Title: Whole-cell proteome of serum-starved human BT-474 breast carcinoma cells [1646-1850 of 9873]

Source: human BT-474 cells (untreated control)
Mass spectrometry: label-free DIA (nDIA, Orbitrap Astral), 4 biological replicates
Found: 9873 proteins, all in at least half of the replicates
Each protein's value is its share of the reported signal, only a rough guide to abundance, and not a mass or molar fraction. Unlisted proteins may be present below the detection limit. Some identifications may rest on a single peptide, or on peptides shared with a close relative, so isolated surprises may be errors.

1646. ACTBL2, Beta-actin-like protein 2 [Q562R1]; 100 ppm
1647. NT5C2, Cytosolic purine 5'-nucleotidase [P49902]; 100 ppm
1648. MRPL38, Large ribosomal subunit protein mL38 [Q96DV4]; 100 ppm
1649. TOR1AIP1, Torsin-1A-interacting protein 1 [Q5JTV8]; 100 ppm
1650. RALB, Ras-related protein Ral-B [P11234]; 100 ppm
1651. GFPT2, Glutamine--fructose-6-phosphate aminotransferase [isomerizing] 2 [O94808]; 100 ppm
1652. F11R, Junctional adhesion molecule A [Q9Y624]; 100 ppm
1653. UBQLN1, Ubiquilin-1 [Q9UMX0]; 100 ppm
1654. SLC12A2, Solute carrier family 12 member 2 [P55011]; 100 ppm
1655. DERL1, Derlin-1 [Q9BUN8]; 100 ppm
1656. PGP, Glycerol-3-phosphate phosphatase [A6NDG6]; 100 ppm
1657. FAM120A, Constitutive coactivator of PPAR-gamma-like protein 1 [Q9NZB2]; 100 ppm
1658. GNB1, Guanine nucleotide-binding protein G(I)/G(S)/G(T) subunit beta-1 [P62873]; 100 ppm
1659. CLPTM1L, Lipid scramblase CLPTM1L [Q96KA5]; 100 ppm
1660. IMP3, U3 small nucleolar ribonucleoprotein protein IMP3 [Q9NV31]; 100 ppm
1661. RPF2, Ribosome production factor 2 homolog [Q9H7B2]; 100 ppm
1662. SCARB2, Lysosome membrane protein 2 [Q14108]; 100 ppm
1663. PRKACB, cAMP-dependent protein kinase catalytic subunit beta [P22694]; 100 ppm
1664. PRKACA, cAMP-dependent protein kinase catalytic subunit alpha [P17612]; 100 ppm
1665. SEPTIN10, Septin-10 [Q9P0V9]; 100 ppm
1666. MIX23, Protein MIX23 [Q4VC31]; 100 ppm
1667. PYCR2, Pyrroline-5-carboxylate reductase 2 [Q96C36]; 100 ppm
1668. NDUFB4, NADH dehydrogenase [ubiquinone] 1 beta subcomplex subunit 4 [O95168]; 100 ppm
1669. RGPD8, RANBP2-like and GRIP domain-containing protein 8 [O14715]; 100 ppm
1670. HTT, Huntingtin [P42858]; 100 ppm
1671. DIS3, Exosome complex exonuclease RRP44 [Q9Y2L1]; 100 ppm
1672. HGS, Hepatocyte growth factor-regulated tyrosine kinase substrate [O14964]; 100 ppm
1673. UCK2, Uridine-cytidine kinase 2 [Q9BZX2]; 100 ppm
1674. GPS1, COP9 signalosome complex subunit 1 [Q13098]; 100 ppm
1675. NAE1, NEDD8-activating enzyme E1 regulatory subunit [Q13564]; 100 ppm
1676. RCOR1, REST corepressor 1 [Q9UKL0]; 100 ppm
1677. OXCT1, Succinyl-CoA:3-ketoacid coenzyme A transferase 1, mitochondrial [P55809]; 100 ppm
1678. CTBP1, C-terminal-binding protein 1 [Q13363]; 100 ppm
1679. MRPS16, Small ribosomal subunit protein bS16m [Q9Y3D3]; 100 ppm
1680. CSTF3, Cleavage stimulation factor subunit 3 [Q12996]; 100 ppm
1681. SNX5, Sorting nexin-5 [Q9Y5X3]; 100 ppm
1682. PRPF3, U4/U6 small nuclear ribonucleoprotein Prp3 [O43395]; 100 ppm
1683. WT1, Wilms tumor protein [P19544]; 100 ppm
1684. TNPO3, Transportin-3 [Q9Y5L0]; 100 ppm
1685. PCCB, Propionyl-CoA carboxylase beta chain, mitochondrial [P05166]; 100 ppm
1686. CRK, Adapter molecule crk [P46108]; 100 ppm
1687. PAXBP1, PAX3- and PAX7-binding protein 1 [Q9Y5B6]; 100 ppm
1688. PPP1R9B, Neurabin-2 [Q96SB3]; 100 ppm
1689. PPIH, Peptidyl-prolyl cis-trans isomerase H [O43447]; 100 ppm
1690. LUC7L3, Luc7-like protein 3 [O95232]; 100 ppm
1691. TMEM126A, Transmembrane protein 126A [Q9H061]; 100 ppm
1692. MRPS7, Small ribosomal subunit protein uS7m [Q9Y2R9]; 99 ppm
1693. MAGED2, Melanoma-associated antigen D2 [Q9UNF1]; 99 ppm
1694. ACTR3B, Actin-related protein 3B [Q9P1U1]; 99 ppm
1695. SLC7A5, Large neutral amino acids transporter small subunit 1 [Q01650]; 99 ppm
1696. PQBP1, Polyglutamine-binding protein 1 [O60828]; 99 ppm
1697. FAM83H, Protein FAM83H [Q6ZRV2]; 99 ppm
1698. TBCE, Tubulin-specific chaperone E [Q15813]; 99 ppm
1699. ARFIP2, Arfaptin-2 [P53365]; 99 ppm
1700. KLC1, Kinesin light chain 1 [Q07866]; 99 ppm
1701. SART3, Spliceosome associated factor 3, U4/U6 recycling protein [Q15020]; 99 ppm
1702. UBE2O, (E3-independent) E2 ubiquitin-conjugating enzyme [Q9C0C9]; 99 ppm
1703. NIP7, 60S ribosome subunit biogenesis protein NIP7 homolog [Q9Y221]; 99 ppm
1704. TRIQK, Triple QxxK/R motif-containing protein [Q629K1]; 99 ppm
1705. CLTB, Clathrin light chain B [P09497]; 99 ppm
1706. FTSJ3, pre-rRNA 2'-O-ribose RNA methyltransferase FTSJ3 [Q8IY81]; 99 ppm
1707. RTF1, RNA polymerase-associated protein RTF1 homolog [Q92541]; 99 ppm
1708. SF3B6, Splicing factor 3B subunit 6 [Q9Y3B4]; 98 ppm
1709. UFM1, Ubiquitin-fold modifier 1 [P61960]; 98 ppm
1710. SMNDC1, Survival of motor neuron-related-splicing factor 30 [O75940]; 98 ppm
1711. GYS1, Glycogen [starch] synthase, muscle [P13807]; 98 ppm
1712. PRKAR2A, cAMP-dependent protein kinase type II-alpha regulatory subunit [P13861]; 98 ppm
1713. DUSP3, Dual specificity protein phosphatase 3 [P51452]; 98 ppm
1714. CHERP, Calcium homeostasis endoplasmic reticulum protein [Q8IWX8]; 98 ppm
1715. ZC3HAV1, Zinc finger CCCH-type antiviral protein 1 [Q7Z2W4]; 98 ppm
1716. FLOT2, Flotillin-2 [Q14254]; 98 ppm
1717. LACTB2, Endoribonuclease LACTB2 [Q53H82]; 98 ppm
1718. SACM1L, Phosphatidylinositol-3-phosphatase SAC1 [Q9NTJ5]; 98 ppm
1719. UBTF, Nucleolar transcription factor 1 [P17480]; 98 ppm
1720. DHFR, Dihydrofolate reductase [P00374]; 97 ppm
1721. GAA, Lysosomal alpha-glucosidase [P10253]; 97 ppm
1722. UBASH3B, Ubiquitin-associated and SH3 domain-containing protein B [Q8TF42]; 97 ppm
1723. EMC1, ER membrane protein complex subunit 1 [Q8N766]; 97 ppm
1724. DDRGK1, DDRGK domain-containing protein 1 [Q96HY6]; 97 ppm
1725. ATG3, Ubiquitin-like-conjugating enzyme ATG3 [Q9NT62]; 97 ppm
1726. EIF2A, Eukaryotic translation initiation factor 2A [Q9BY44]; 97 ppm
1727. PDS5A, Sister chromatid cohesion protein PDS5 homolog A [Q29RF7]; 97 ppm
1728. SAMM50, Sorting and assembly machinery component 50 homolog [Q9Y512]; 97 ppm
1729. NUDT4, Diphosphoinositol polyphosphate phosphohydrolase 2 [Q9NZJ9]; 97 ppm
1730. MBNL1, Muscleblind-like protein 1 [Q9NR56]; 97 ppm
1731. NOC2L, Nucleolar complex protein 2 homolog [Q9Y3T9]; 96 ppm
1732. COPS2, COP9 signalosome complex subunit 2 [P61201]; 96 ppm
1733. KTN1, Kinectin [Q86UP2]; 96 ppm
1734. MMUT, Methylmalonyl-CoA mutase, mitochondrial [P22033]; 96 ppm
1735. MRE11, Double-strand break repair protein MRE11 [P49959]; 96 ppm
1736. SGPL1, Sphingosine-1-phosphate lyase 1 [O95470]; 96 ppm
1737. ELP3, Elongator complex protein 3 [Q9H9T3]; 96 ppm
1738. MKI67, Proliferation marker protein Ki-67 [P46013]; 96 ppm
1739. NUP214, Nuclear pore complex protein Nup214 [P35658]; 96 ppm
1740. EXOC4, Exocyst complex component 4 [Q96A65]; 96 ppm
1741. GRWD1, Glutamate-rich WD repeat-containing protein 1 [Q9BQ67]; 96 ppm
1742. SMC3, Structural maintenance of chromosomes protein 3 [Q9UQE7]; 96 ppm
1743. RNMT, mRNA cap guanine-N(7) methyltransferase [O43148]; 96 ppm
1744. NUP98, Nuclear pore complex protein Nup98-Nup96 [P52948]; 96 ppm
1745. SNRPB2, U2 small nuclear ribonucleoprotein B'' [P08579]; 95 ppm
1746. ITPK1, Inositol-tetrakisphosphate 1-kinase [Q13572]; 95 ppm
1747. PPP6R3, Serine/threonine-protein phosphatase 6 regulatory subunit 3 [Q5H9R7]; 95 ppm
1748. TPP2, Tripeptidyl-peptidase 2 [P29144]; 95 ppm
1749. PPP4C, Serine/threonine-protein phosphatase 4 catalytic subunit [P60510]; 95 ppm
1750. LRRFIP1, Leucine-rich repeat flightless-interacting protein 1 [Q32MZ4]; 95 ppm
1751. NUDCD1, NudC domain-containing protein 1 [Q96RS6]; 95 ppm
1752. AGPS, Alkyldihydroxyacetonephosphate synthase, peroxisomal [O00116]; 95 ppm
1753. PREP, Prolyl endopeptidase [P48147]; 95 ppm
1754. SON, Protein SON [P18583]; 95 ppm
1755. VRK1, Serine/threonine-protein kinase VRK1 [Q99986]; 95 ppm
1756. PGM3, Phosphoacetylglucosamine mutase [O95394]; 95 ppm
1757. DERA, Deoxyribose-phosphate aldolase [Q9Y315]; 95 ppm
1758. ENOPH1, Enolase-phosphatase E1 [Q9UHY7]; 95 ppm
1759. NUP62, Nuclear pore glycoprotein p62 [P37198]; 95 ppm
1760. SCD, Stearoyl-CoA desaturase [O00767]; 95 ppm
1761. ELAC2, Zinc phosphodiesterase ELAC protein 2 [Q9BQ52]; 94 ppm
1762. WASHC5, WASH complex subunit 5 [Q12768]; 94 ppm
1763. TIAL1, Nucleolysin TIAR [Q01085]; 94 ppm
1764. MTDH, Protein LYRIC [Q86UE4]; 94 ppm
1765. ALDH1A2, Retinal dehydrogenase 2 [O94788]; 94 ppm
1766. PPP1R10, Serine/threonine-protein phosphatase 1 regulatory subunit 10 [Q96QC0]; 94 ppm
1767. HMOX2, Heme oxygenase 2 [P30519]; 94 ppm
1768. ABCF2, ATP-binding cassette sub-family F member 2 [Q9UG63]; 94 ppm
1769. RPL36A, Large ribosomal subunit protein eL42 [P83881]; 93 ppm
1770. LZIC, Protein LZIC [Q8WZA0]; 93 ppm
1771. SCYL1, N-terminal kinase-like protein [Q96KG9]; 93 ppm
1772. CCDC6, Coiled-coil domain-containing protein 6 [Q16204]; 93 ppm
1773. KPNA1, Importin subunit alpha-5 [P52294]; 93 ppm
1774. PYM1, Partner of Y14 and mago [Q9BRP8]; 93 ppm
1775. MRPS2, Small ribosomal subunit protein uS2m [Q9Y399]; 93 ppm
1776. CHTOP, Chromatin target of PRMT1 protein [Q9Y3Y2]; 93 ppm
1777. ZC3H11A, Zinc finger CCCH domain-containing protein 11A [O75152]; 93 ppm
1778. RELA, Transcription factor p65 [Q04206]; 93 ppm
1779. ACSL1, Long-chain-fatty-acid--CoA ligase 1 [P33121]; 93 ppm
1780. THUMPD1, THUMP domain-containing protein 1 [Q9NXG2]; 93 ppm
1781. SMC2, Structural maintenance of chromosomes protein 2 [O95347]; 93 ppm
1782. OSGEP, tRNA N6-adenosine threonylcarbamoyltransferase [Q9NPF4]; 92 ppm
1783. GLYR1, Cytokine-like nuclear factor N-PAC [Q49A26]; 92 ppm
1784. PRPF31, U4/U6 small nuclear ribonucleoprotein Prp31 [Q8WWY3]; 92 ppm
1785. CTSA, Lysosomal protective protein [P10619]; 92 ppm
1786. ZW10, Centromere/kinetochore protein zw10 homolog [O43264]; 92 ppm
1787. PPP3CB, Serine/threonine-protein phosphatase 2B catalytic subunit beta isoform [P16298]; 92 ppm
1788. DYNLL2, Dynein light chain 2, cytoplasmic [Q96FJ2]; 92 ppm
1789. OXA1L, Mitochondrial inner membrane protein OXA1L [Q15070]; 92 ppm
1790. EIF4G3, Eukaryotic translation initiation factor 4 gamma 3 [O43432]; 92 ppm
1791. PHF5A, PHD finger-like domain-containing protein 5A [Q7RTV0]; 92 ppm
1792. COLGALT1, Procollagen galactosyltransferase 1 [Q8NBJ5]; 92 ppm
1793. PAXX, Protein PAXX [Q9BUH6]; 92 ppm
1794. ACSS1, Acetyl-coenzyme A synthetase 2-like, mitochondrial [Q9NUB1]; 92 ppm
1795. GAPVD1, GTPase-activating protein and VPS9 domain-containing protein 1 [Q14C86]; 92 ppm
1796. GLTP, Glycolipid transfer protein [Q9NZD2]; 91 ppm
1797. LSM5, U6 snRNA-associated Sm-like protein LSm5 [Q9Y4Y9]; 91 ppm
1798. UBE2C, Ubiquitin-conjugating enzyme E2 C [O00762]; 91 ppm
1799. WASF2, Actin-binding protein WASF2 [Q9Y6W5]; 91 ppm
1800. ATP6V1G2, V-type proton ATPase subunit G 2 [O95670]; 91 ppm
1801. RFC5, Replication factor C subunit 5 [P40937]; 91 ppm
1802. CD47, Leukocyte surface antigen CD47 [Q08722]; 91 ppm
1803. CZIB, CXXC motif containing zinc binding protein [Q9NWV4]; 91 ppm
1804. GCDH, Glutaryl-CoA dehydrogenase, mitochondrial [Q92947]; 91 ppm
1805. TMX2, Thioredoxin-related transmembrane protein 2 [Q9Y320]; 91 ppm
1806. XRCC1, DNA repair protein XRCC1 [P18887]; 91 ppm
1807. DNAJA3, DnaJ homolog subfamily A member 3, mitochondrial [Q96EY1]; 90 ppm
1808. PPP5C, Serine/threonine-protein phosphatase 5 [P53041]; 90 ppm
1809. L2HGDH, L-2-hydroxyglutarate dehydrogenase, mitochondrial [Q9H9P8]; 90 ppm
1810. MOGS, Mannosyl-oligosaccharide glucosidase [Q13724]; 90 ppm
1811. MTCH1, Mitochondrial carrier homolog 1 [Q9NZJ7]; 90 ppm
1812. IMUP, Immortalization up-regulated protein [Q9GZP8]; 90 ppm
1813. ASPH, Aspartyl/asparaginyl beta-hydroxylase [Q12797]; 90 ppm
1814. HINT2, Adenosine 5'-monophosphoramidase HINT2 [Q9BX68]; 90 ppm
1815. RALA, Ras-related protein Ral-A [P11233]; 90 ppm
1816. PCNP, PEST proteolytic signal-containing nuclear protein [Q8WW12]; 90 ppm
1817. HGH1, Protein HGH1 homolog [Q9BTY7]; 90 ppm
1818. YTHDF3, YTH domain-containing family protein 3 [Q7Z739]; 90 ppm
1819. TPP1, Tripeptidyl-peptidase 1 [O14773]; 90 ppm
1820. OGT, UDP-N-acetylglucosamine--peptide N-acetylglucosaminyltransferase 110 kDa subunit [O15294]; 90 ppm
1821. CHORDC1, Cysteine and histidine-rich domain-containing protein 1 [Q9UHD1]; 90 ppm
1822. CLDN7, Claudin-7 [O95471]; 90 ppm
1823. VTA1, Vacuolar protein sorting-associated protein VTA1 homolog [Q9NP79]; 90 ppm
1824. CAP2, Adenylyl cyclase-associated protein 2 [P40123]; 90 ppm
1825. STAT3, Signal transducer and activator of transcription 3 [P40763]; 90 ppm
1826. TMED2, Transmembrane emp24 domain-containing protein 2 [Q15363]; 90 ppm
1827. PKP3, Plakophilin-3 [Q9Y446]; 90 ppm
1828. NNT, NAD(P) transhydrogenase, mitochondrial [Q13423]; 90 ppm
1829. MRPL47, Large ribosomal subunit protein uL29m [Q9HD33]; 89 ppm
1830. GMPPB, Mannose-1-phosphate guanylyltransferase catalytic subunit beta [Q9Y5P6]; 89 ppm
1831. SCAMP3, Secretory carrier-associated membrane protein 3 [O14828]; 89 ppm
1832. SNX2, Sorting nexin-2 [O60749]; 89 ppm
1833. TST, Thiosulfate sulfurtransferase [Q16762]; 89 ppm
1834. NAA15, N-alpha-acetyltransferase 15, NatA auxiliary subunit [Q9BXJ9]; 89 ppm
1835. TFB2M, Dimethyladenosine transferase 2, mitochondrial [Q9H5Q4]; 89 ppm
1836. OGA, Protein O-GlcNAcase [O60502]; 89 ppm
1837. RBM10, RNA-binding protein 10 [P98175]; 89 ppm
1838. MYADM, Myeloid-associated differentiation marker [Q96S97]; 89 ppm
1839. MYO6, Unconventional myosin-VI [Q9UM54]; 89 ppm
1840. NDUFB3, NADH dehydrogenase [ubiquinone] 1 beta subcomplex subunit 3 [O43676]; 89 ppm
1841. SLTM, SAFB-like transcription modulator [Q9NWH9]; 89 ppm
1842. FAM162A, Protein FAM162A [Q96A26]; 89 ppm
1843. SF3A2, Splicing factor 3A subunit 2 [Q15428]; 89 ppm
1844. TMT1A, Thiol S-methyltransferase TMT1A [Q9H8H3]; 89 ppm
1845. PRPS1, Ribose-phosphate pyrophosphokinase 1 [P60891]; 89 ppm
1846. PDE12, 2',5'-phosphodiesterase 12 [Q6L8Q7]; 89 ppm
1847. CAMK2D, Calcium/calmodulin-dependent protein kinase type II subunit delta [Q13557]; 88 ppm
1848. PIN4, Peptidyl-prolyl cis-trans isomerase NIMA-interacting 4 [Q9Y237]; 88 ppm
1849. SRRM1, Serine/arginine repetitive matrix protein 1 [Q8IYB3]; 88 ppm
1850. CNN3, Calponin-3 [Q15417]; 88 ppm